**Cofactor and vitamin changes in Prochlorococcus marinus MED4 cultures 36 hours after high-dose P-SSP7 phage infection**

Prochlorococcus MED4 cultures still containing their associated heterotrophic bacteria were infected with the T7-like lytic cyanophage P-SSP7 at about 0.7 viruses per cell or left uninfected, and were filtered 36 hours later. S-adenosylmethionine donates methyl groups and becomes S-adenosylhomocysteine. That is hydrolysed to homocysteine, which is recycled to methionine by a cobalamin-dependent methionine synthase (pseudocobalamin-dependent in Prochlorococcus).

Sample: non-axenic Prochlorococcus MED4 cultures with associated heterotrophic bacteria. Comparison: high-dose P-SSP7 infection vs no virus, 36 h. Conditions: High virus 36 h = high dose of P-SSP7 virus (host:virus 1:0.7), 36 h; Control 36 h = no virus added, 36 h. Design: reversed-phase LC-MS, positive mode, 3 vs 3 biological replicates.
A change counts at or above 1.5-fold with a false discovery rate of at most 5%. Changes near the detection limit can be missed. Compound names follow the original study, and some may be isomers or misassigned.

Of 13 compounds tested, 2 were higher and 4 lower in “High virus 36 h” than in “Control 36 h”.

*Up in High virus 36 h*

| compound | factor | consistent replicates |
| --- | --- | --- |
| Pantothenic acid | 14× | 3/3 |
| Xanthine | 5.9× | 2/2 |

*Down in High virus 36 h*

| metabolite | factor | consistent replicates |
| --- | --- | --- |
| Desthiobiotin | 14× | 2/2 |
| S-Adenosylmethionine | 8.5× | 3/3 |
| Pyridoxine | 6× | 3/3 |
| S-Adenosylhomocysteine | 5.7× | 3/3 |

Both S-adenosylmethionine and S-adenosylhomocysteine are lower in infected cultures, about 8.5- and 5.7-fold. Pantothenic acid (vitamin B5) and the purine breakdown product xanthine rise instead. Part of the signal may come from the heterotrophic bacteria that share these cultures.